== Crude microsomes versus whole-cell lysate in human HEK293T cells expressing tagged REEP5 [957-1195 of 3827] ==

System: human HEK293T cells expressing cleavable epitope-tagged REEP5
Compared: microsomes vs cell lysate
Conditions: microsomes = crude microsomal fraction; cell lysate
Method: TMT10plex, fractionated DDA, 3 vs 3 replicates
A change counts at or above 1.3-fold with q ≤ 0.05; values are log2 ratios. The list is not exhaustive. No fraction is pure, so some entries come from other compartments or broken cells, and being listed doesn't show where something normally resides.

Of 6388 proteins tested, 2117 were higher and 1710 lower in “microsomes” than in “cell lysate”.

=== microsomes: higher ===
gene,description,log2 ratio,same direction in
SIGMAR1,Sigma non-opioid intracellular receptor 1,+1.4,3/3
PEX16,Peroxisomal membrane protein PEX16,+1.4,3/3
CYP51A1,Lanosterol 14-alpha demethylase,+1.4,3/3
GEMIN4,Gem-associated protein 4,+1.4,3/3
RPN1,Dolichyl-diphosphooligosaccharide--protein glycosyltransferase subunit 1,+1.4,3/3
HMOX2,Heme oxygenase 2,+1.4,3/3
APMAP,Adipocyte plasma membrane-associated protein,+1.4,3/3
ATP13A3,Polyamine-transporting ATPase 13A3,+1.4,3/3
B3GAT3,Galactosylgalactosylxylosylprotein 3-beta-glucuronosyltransferase 3,+1.4,3/3
SMN1,Survival motor neuron protein,+1.4,3/3
CD151,CD151 antigen,+1.4,3/3
SLC12A4,Solute carrier family 12 member 4,+1.4,3/3
ZNF142,Zinc finger protein 142,+1.4,3/3
EDC4,Enhancer of mRNA-decapping protein 4,+1.4,3/3
ZNF711,Zinc finger protein 711,+1.4,3/3
WDR18,WD repeat-containing protein 18,+1.4,3/3
RAB4A,Ras-related protein Rab-4A,+1.4,3/3
CISD2,CDGSH iron-sulfur domain-containing protein 2,+1.4,3/3
ZNF512,Zinc finger protein 512,+1.4,3/3
PEX10,Peroxisome biogenesis factor 10,+1.4,3/3
EPB41L5,Band 4.1-like protein 5,+1.4,3/3
ATP7A,Copper-transporting ATPase 1,+1.4,3/3
ERGIC1,Endoplasmic reticulum-Golgi intermediate compartment protein 1,+1.4,3/3
SLC24A1,Sodium/potassium/calcium exchanger 1,+1.4,3/3
PBXIP1,Pre-B-cell leukemia transcription factor-interacting protein 1,+1.4,3/3
ATF6,Cyclic AMP-dependent transcription factor ATF-6 alpha,+1.4,3/3
RAP1B,Ras-related protein Rap-1b,+1.4,3/3
SLMAP,Sarcolemmal membrane-associated protein,+1.4,3/3
SV2A,Synaptic vesicle glycoprotein 2A,+1.4,3/3
CKAP4,Cytoskeleton-associated protein 4,+1.4,3/3
PPP1R9A,Neurabin-1,+1.4,3/3
LAMB2,Laminin subunit beta-2,+1.4,3/3
CCDC167,Coiled-coil domain-containing protein 167,+1.4,3/3
RUSC1,AP-4 complex accessory subunit RUSC1,+1.4,3/3
GXYLT1,Glucoside xylosyltransferase 1,+1.4,3/3
TMCC1,Transmembrane and coiled-coil domains protein 1,+1.4,3/3
HNRNPAB,Heterogeneous nuclear ribonucleoprotein A/B,+1.4,3/3
SCFD1,Sec1 family domain-containing protein 1,+1.4,3/3
RDH11,Retinol dehydrogenase 11,+1.4,3/3
ERLIN1,Erlin-1,+1.4,3/3
HYOU1,Hypoxia up-regulated protein 1,+1.4,3/3
LRRC59,Leucine-rich repeat-containing protein 59,+1.4,3/3
GALNT12,Polypeptide N-acetylgalactosaminyltransferase 12,+1.4,3/3
UGT8,2-hydroxyacylsphingosine 1-beta-galactosyltransferase,+1.4,3/3
RAB6A,Ras-related protein Rab-6A,+1.4,3/3
PKMYT1,Membrane-associated tyrosine- and threonine-specific cdc2-inhibitory kinase,+1.4,3/3
RNASET2,Ribonuclease T2,+1.4,3/3
ADAM9,Disintegrin and metalloproteinase domain-containing protein 9,+1.4,3/3
SRSF10,Serine/arginine-rich splicing factor 10,+1.4,3/3
RAB21,Ras-related protein Rab-21,+1.4,3/3
KCNA3,Potassium voltage-gated channel subfamily A member 3,+1.4,3/3
RAP1A,Ras-related protein Rap-1A,+1.4,3/3
SEL1L,Protein sel-1 homolog 1,+1.4,3/3
EMC4,ER membrane protein complex subunit 4,+1.4,3/3
CERS6,Ceramide synthase 6,+1.4,3/3
POMK,Protein O-mannose kinase,+1.4,3/3
CAMLG,Guided entry of tail-anchored proteins factor CAMLG,+1.4,3/3
SRSF9,Serine/arginine-rich splicing factor 9,+1.4,3/3
MGAT2,"Alpha-1,6-mannosyl-glycoprotein 2-beta-N-acetylglucosaminyltransferase",+1.4,3/3
SGPL1,Sphingosine-1-phosphate lyase 1,+1.4,3/3
PEX14,Peroxisomal membrane protein PEX14,+1.4,3/3
EFHD2,EF-hand domain-containing protein D2,+1.4,3/3
KRAS,GTPase KRas,+1.4,3/3
DHDDS,Dehydrodolichyl diphosphate synthase complex subunit DHDDS,+1.4,3/3
TACC1,Transforming acidic coiled-coil-containing protein 1,+1.4,3/3
NDUFAF5,"Arginine-hydroxylase NDUFAF5, mitochondrial",+1.4,3/3
ZBTB48,Zinc finger and BTB domain-containing protein 48,+1.4,3/3
GUSB,Beta-glucuronidase,+1.4,3/3
RAB7A,Ras-related protein Rab-7a,+1.4,3/3
INPP5K,Inositol polyphosphate 5-phosphatase K,+1.4,3/3
PHYH,"Phytanoyl-CoA dioxygenase, peroxisomal",+1.4,3/3
CYB5A,Cytochrome b5,+1.4,3/3
DDRGK1,DDRGK domain-containing protein 1,+1.4,3/3
NDC1,Nucleoporin NDC1,+1.4,3/3
TMEM131L,Transmembrane protein 131-like,+1.4,3/3
RAB10,Ras-related protein Rab-10,+1.4,3/3
ERP29,Endoplasmic reticulum resident protein 29,+1.4,3/3
USP33,Ubiquitin carboxyl-terminal hydrolase 33,+1.4,3/3
RPS17,Small ribosomal subunit protein eS17,+1.4,3/3
CMTM4,CKLF-like MARVEL transmembrane domain-containing protein 4,+1.4,3/3
AATF,Protein AATF,+1.4,3/3
CPD,Carboxypeptidase D,+1.4,3/3
EXT2,Exostosin-2,+1.4,3/3
ILVBL,2-hydroxyacyl-CoA lyase 2,+1.4,3/3
ATP11A,Phospholipid-transporting ATPase IH,+1.4,3/3
METTL9,Protein-L-histidine N-pros-methyltransferase,+1.4,3/3
NOM1,Nucleolar MIF4G domain-containing protein 1,+1.4,3/3
RETREG1,Reticulophagy regulator 1,+1.4,3/3
ERGIC3,Endoplasmic reticulum-Golgi intermediate compartment protein 3,+1.4,3/3
ARL13B,ADP-ribosylation factor-like protein 13B,+1.4,3/3
TMEM33,Transmembrane protein 33,+1.4,3/3
CNST,Consortin,+1.4,3/3
DNAJB12,DnaJ homolog subfamily B member 12,+1.4,3/3
H6PD,GDH/6PGL endoplasmic bifunctional protein,+1.4,3/3
ACBD5,Acyl-CoA-binding domain-containing protein 5,+1.4,3/3
NIP7,60S ribosome subunit biogenesis protein NIP7 homolog,+1.4,3/3
ALG13,UDP-N-acetylglucosamine transferase subunit ALG13,+1.4,3/3
CCDC59,Thyroid transcription factor 1-associated protein 26,+1.4,3/3
HSD17B4,Peroxisomal multifunctional enzyme type 2,+1.4,3/3
SYVN1,E3 ubiquitin-protein ligase synoviolin,+1.4,3/3
MIA3,Transport and Golgi organization protein 1 homolog,+1.4,3/3
SMARCE1,SWI/SNF-related matrix-associated actin-dependent regulator of chromatin subfamily E member 1,+1.4,3/3
FAM177A1,Protein FAM177A1,+1.4,3/3
TMEM245,Transmembrane protein 245,+1.4,3/3
MFSD9,Major facilitator superfamily domain-containing protein 9,+1.4,3/3
NDST1,Bifunctional heparan sulfate N-deacetylase/N-sulfotransferase 1,+1.4,3/3
TOR1AIP1,Torsin-1A-interacting protein 1,+1.4,3/3
TMEM59L,Transmembrane protein 59-like,+1.4,3/3
IMP4,U3 small nucleolar ribonucleoprotein protein IMP4,+1.4,3/3
STX5,Syntaxin-5,+1.4,3/3
MIA2,Melanoma inhibitory activity protein 2,+1.4,3/3
RAB13,Ras-related protein Rab-13,+1.4,3/3
HMOX1,Heme oxygenase 1,+1.3,3/3
PLEKHH3,Pleckstrin homology domain-containing family H member 3,+1.3,3/3
STIM1,Stromal interaction molecule 1,+1.3,3/3
LMNB1,Lamin-B1,+1.3,3/3
MBTPS1,Membrane-bound transcription factor site-1 protease,+1.3,3/3
KIDINS220,Kinase D-interacting substrate of 220 kDa,+1.3,3/3
ATP6V0A1,V-type proton ATPase 116 kDa subunit a 1,+1.3,3/3
ODR4,Protein odr-4 homolog,+1.3,3/3

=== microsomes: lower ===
symbol,protein,log2 ratio,same direction in
VPS33B,Vacuolar protein sorting-associated protein 33B,-0.8,3/3
AASS,"Alpha-aminoadipic semialdehyde synthase, mitochondrial",-0.8,3/3
MRPL50,Large ribosomal subunit protein mL50,-0.8,3/3
POLG,DNA polymerase subunit gamma-1,-0.8,3/3
IPO8,Importin-8,-0.8,3/3
CLP1,Polyribonucleotide 5'-hydroxyl-kinase Clp1,-0.8,3/3
RBM12,RNA-binding protein 12,-0.8,3/3
ORC3,Origin recognition complex subunit 3,-0.8,3/3
CSTB,Cystatin-B,-0.8,3/3
MRPS7,Small ribosomal subunit protein uS7m,-0.8,3/3
OTUD5,OTU domain-containing protein 5,-0.8,3/3
PIK3CB,"Phosphatidylinositol 4,5-bisphosphate 3-kinase catalytic subunit beta isoform",-0.8,3/3
NQO2,Ribosyldihydronicotinamide dehydrogenase [quinone],-0.8,3/3
MRPL28,Large ribosomal subunit protein bL28m,-0.8,3/3
DVL3,Segment polarity protein dishevelled homolog DVL-3,-0.8,3/3
DBNL,Drebrin-like protein,-0.8,3/3
OTUB1,Ubiquitin thioesterase OTUB1,-0.8,3/3
LATS1,Serine/threonine-protein kinase LATS1,-0.8,3/3
RNF40,E3 ubiquitin-protein ligase BRE1B,-0.8,3/3
MRPL39,Large ribosomal subunit protein mL39,-0.8,3/3
TOMM22,Mitochondrial import receptor subunit TOM22 homolog,-0.8,3/3
ALKBH4,Alpha-ketoglutarate-dependent dioxygenase alkB homolog 4,-0.8,3/3
KIF21A,Kinesin-like protein KIF21A,-0.8,3/3
CTPS2,CTP synthase 2,-0.8,3/3
NDUFAF2,NADH dehydrogenase [ubiquinone] 1 alpha subcomplex assembly factor 2,-0.8,3/3
NUDT1,Oxidized purine nucleoside triphosphate hydrolase,-0.8,3/3
PANK3,Pantothenate kinase 3,-0.8,3/3
SPR,Sepiapterin reductase,-0.8,3/3
EIF3J,Eukaryotic translation initiation factor 3 subunit J,-0.8,3/3
WASHC4,WASH complex subunit 4,-0.8,3/3
KATNB1,Katanin p80 WD40 repeat-containing subunit B1,-0.8,3/3
TBC1D22B,TBC1 domain family member 22B,-0.8,3/3
SMC1B,Structural maintenance of chromosomes protein 1B,-0.8,3/3
BLOC1S3,Biogenesis of lysosome-related organelles complex 1 subunit 3,-0.8,3/3
YME1L1,ATP-dependent zinc metalloprotease YME1L1,-0.8,3/3
PCF11,Pre-mRNA cleavage complex 2 protein Pcf11,-0.8,3/3
CSE1L,Exportin-2,-0.8,3/3
MRPL38,Large ribosomal subunit protein mL38,-0.8,3/3
ARL2,ADP-ribosylation factor-like protein 2,-0.8,3/3
SLK,STE20-like serine/threonine-protein kinase,-0.8,3/3
WNK1,Serine/threonine-protein kinase WNK1,-0.8,3/3
KIF1B,Kinesin-like protein KIF1B,-0.8,3/3
COX4I1,"Cytochrome c oxidase subunit 4 isoform 1, mitochondrial",-0.8,3/3
TSNAX,Translin-associated protein X,-0.8,3/3
TARS2,"Threonine--tRNA ligase, mitochondrial",-0.8,3/3
RIMOC1,RAB7A-interacting MON1-CCZ1 complex subunit 1,-0.8,3/3
STK38L,Serine/threonine-protein kinase 38-like,-0.8,3/3
ZEB1,Zinc finger E-box-binding homeobox 1,-0.8,3/3
PDE6D,"Retinal rod rhodopsin-sensitive cGMP 3',5'-cyclic phosphodiesterase subunit delta",-0.8,3/3
SLC25A1,"Tricarboxylate transport protein, mitochondrial",-0.8,3/3
ITPK1,Inositol-tetrakisphosphate 1-kinase,-0.8,3/3
KYAT3,Kynurenine--oxoglutarate transaminase 3,-0.8,3/3
ARL2BP,ADP-ribosylation factor-like protein 2-binding protein,-0.8,3/3
CIT,Citron Rho-interacting kinase,-0.8,3/3
TIMELESS,Protein timeless homolog,-0.8,3/3
HMGN1,Non-histone chromosomal protein HMG-14,-0.8,3/3
CFAP298,Cilia- and flagella-associated protein 298,-0.8,3/3
FNBP1,Formin-binding protein 1,-0.8,3/3
UBAP2,Ubiquitin-associated protein 2,-0.8,3/3
NME2,Nucleoside diphosphate kinase B,-0.8,3/3
RANBP3,Ran-binding protein 3,-0.8,3/3
PNISR,Arginine/serine-rich protein PNISR,-0.8,3/3
TK1,"Thymidine kinase, cytosolic",-0.8,3/3
FGD6,"FYVE, RhoGEF and PH domain-containing protein 6",-0.8,3/3
RELCH,RAB11-binding protein RELCH,-0.8,3/3
NT5C2,Cytosolic purine 5'-nucleotidase,-0.8,3/3
NUDT16,U8 snoRNA-decapping enzyme,-0.8,3/3
DEPDC7,DEP domain-containing protein 7,-0.8,3/3
IRF3,Interferon regulatory factor 3,-0.8,3/3
AFF4,AF4/FMR2 family member 4,-0.8,3/3
ACTN4,Alpha-actinin-4,-0.8,3/3
STAM,Signal transducing adapter molecule 1,-0.8,3/3
RBSN,Rabenosyn-5,-0.8,3/3
COTL1,Coactosin-like protein,-0.8,3/3
MLLT1,Protein ENL,-0.8,3/3
CREBBP,CREB-binding protein,-0.8,3/3
ACBD6,Acyl-CoA-binding domain-containing protein 6,-0.7,3/3
MRTFB,Myocardin-related transcription factor B,-0.7,3/3
CTDP1,RNA polymerase II subunit A C-terminal domain phosphatase,-0.7,3/3
MAVS,Mitochondrial antiviral-signaling protein,-0.7,3/3
NCOA3,Nuclear receptor coactivator 3,-0.7,3/3
MRTFA,Myocardin-related transcription factor A,-0.7,3/3
SLC7A6OS,Probable RNA polymerase II nuclear localization protein SLC7A6OS,-0.7,3/3
STAG1,Cohesin subunit SA-1,-0.7,3/3
FHOD1,FH1/FH2 domain-containing protein 1,-0.7,3/3
MRS2,"Magnesium transporter MRS2 homolog, mitochondrial",-0.7,3/3
NSD3,Histone-lysine N-methyltransferase NSD3,-0.7,3/3
HSP90AB3P,Putative heat shock protein HSP 90-beta-3,-0.7,3/3
ZFYVE16,Zinc finger FYVE domain-containing protein 16,-0.7,3/3
PCYT1B,Choline-phosphate cytidylyltransferase B,-0.7,3/3
RAD18,E3 ubiquitin-protein ligase RAD18,-0.7,3/3
FNTA,Protein farnesyltransferase/geranylgeranyltransferase type-1 subunit alpha,-0.7,3/3
SOS2,Son of sevenless homolog 2,-0.7,3/3
ARHGAP5,Rho GTPase-activating protein 5,-0.7,3/3
DTYMK,Thymidylate kinase,-0.7,3/3
SKA1,SKA complex subunit 1,-0.7,3/3
TRIT1,tRNA dimethylallyltransferase,-0.7,3/3
IAH1,Isoamyl acetate-hydrolyzing esterase 1 homolog,-0.7,3/3
CENPE,Centromere-associated protein E,-0.7,3/3
CLIC1,Chloride intracellular channel protein 1,-0.7,3/3
CNN3,Calponin-3,-0.7,3/3
SSU72,RNA polymerase II subunit A C-terminal domain phosphatase SSU72,-0.7,3/3
SIRT1,NAD-dependent protein deacetylase sirtuin-1,-0.7,3/3
IQGAP1,Ras GTPase-activating-like protein IQGAP1,-0.7,3/3
DNAJC2,DnaJ homolog subfamily C member 2,-0.7,3/3
TLK1,Serine/threonine-protein kinase tousled-like 1,-0.7,3/3
TPT1,Translationally-controlled tumor protein,-0.7,3/3
VPS50,Syndetin,-0.7,3/3
MRPL41,Large ribosomal subunit protein mL41,-0.7,3/3
RAD21,Double-strand-break repair protein rad21 homolog,-0.7,3/3
MTR,Methionine synthase,-0.7,3/3
SREK1,Splicing regulatory glutamine/lysine-rich protein 1,-0.7,3/3
VAV2,Guanine nucleotide exchange factor VAV2,-0.7,3/3
EIF2AK1,Eukaryotic translation initiation factor 2-alpha kinase 1,-0.7,3/3
GINS1,DNA replication complex GINS protein PSF1,-0.7,3/3
GARS1,Glycine--tRNA ligase,-0.7,3/3
NDUFA4,Cytochrome c oxidase subunit NDUFA4,-0.7,3/3
LEO1,RNA polymerase-associated protein LEO1,-0.7,3/3
SMAD1,Mothers against decapentaplegic homolog 1,-0.7,3/3